# Uhrf1 – E3 ubiquitin-protein ligase UHRF1, Rattus norvegicus

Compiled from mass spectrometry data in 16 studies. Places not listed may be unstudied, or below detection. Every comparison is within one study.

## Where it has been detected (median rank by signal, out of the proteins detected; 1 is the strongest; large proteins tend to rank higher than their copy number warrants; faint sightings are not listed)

* thymus	no. 520 of 3800 (1 study)
* heart primordium	no. 820 of 7200 (1 study)
* R28 cells	no. 950 of 4200 (1 study)
* RCS cells	no. 1100 of 3400 (1 study)
* primitive heart tube	no. 2000 of 7100 (1 study)
* INS-1 832/13 cells	no. 1500 of 3200 (1 study)
* ovary	no. 1300 of 2400 (1 study)
* INS-1 cells	no. 1900 of 5000 (1 study)
* spleen	no. 1500 of 2600 (1 study)
* astrocytes	no. 1900 of 3700 (1 study)
* INS-1E cells	no. 4800 of 10000 (1 study)

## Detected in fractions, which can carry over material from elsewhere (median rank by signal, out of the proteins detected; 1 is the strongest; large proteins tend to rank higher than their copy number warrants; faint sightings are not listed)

* INS-1E cells, nucleus	no. 1000 of 9300 (1 study)

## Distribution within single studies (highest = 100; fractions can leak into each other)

* fractions of INS-1E cells: nucleus 100, membranes 14, whole 7, cytoplasm 1

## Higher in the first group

* colonic epithelial cells isolated from male Wistar Munich rats; bile acid diet (1% w/w, 10 days) vs control diet: 1.6-fold (n=5)
* lung tissue of rats; 3 h after oleic acid vs before treatment: 2.3-fold (n=3)
* lung tissue of rats; 24 h after oleic acid vs before treatment: 1.9-fold (n=3)

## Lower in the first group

* rat INS-1E insulinoma cells; thapsigargin 200 nM (16 h) vs untreated: 3.2-fold (n=2)
* rat INS-1E insulinoma cells; thapsigargin 200 nM (24 h) vs untreated: 3.9-fold (n=2)
* membrane-enriched fraction of rat L6 myoblast cell line differentiated into myotubes; 1 day of differentiation vs undifferentiated myoblasts: 1.3-fold (n=3)
* membrane-enriched fraction of rat L6 myoblast cell line differentiated into myotubes; 3 days of differentiation vs undifferentiated myoblasts: 1.4-fold (n=3)
* membrane-enriched fraction of rat L6 myoblast cell line differentiated into myotubes; 7-day myotubes vs undifferentiated myoblasts: 1.6-fold (n=3)
* rat RCS chondrosarcoma cells; Torin1 vs untreated, wild type: 1.7-fold (n=4)
* rat RCS chondrosarcoma cells; Torin1 vs untreated, Fam134a knockout: 3.1-fold (n=4)
* rat RCS chondrosarcoma cells; Torin1 vs untreated, Fam134a/b/c triple knockout: 2.1-fold (n=4)
* rat RCS chondrosarcoma cells; Torin1 vs untreated, Tex264 knockout: 1.7-fold (n=4)

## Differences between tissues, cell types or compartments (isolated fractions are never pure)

* femoral bone tissue of rats; defect callus with scaffold vs contralateral bone, diabetic rats, 21 days: 1.8-fold lower (n=4)
* Rattus norvegicus INS-1E cells; cytoplasm vs total lysate: 9.8-fold lower (n=3)
* Rattus norvegicus INS-1E cells; membrane fraction vs total lysate: 1.7-fold higher (n=3)
* Rattus norvegicus INS-1E cells; nucleus vs total lysate: 13-fold higher (n=3)

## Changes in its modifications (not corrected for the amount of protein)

* S648 phosphorylation (Q7TPK1): kidney of Wistar rats; cyclosporine A (3 days) vs saline vehicle: 2.2-fold higher (n=4)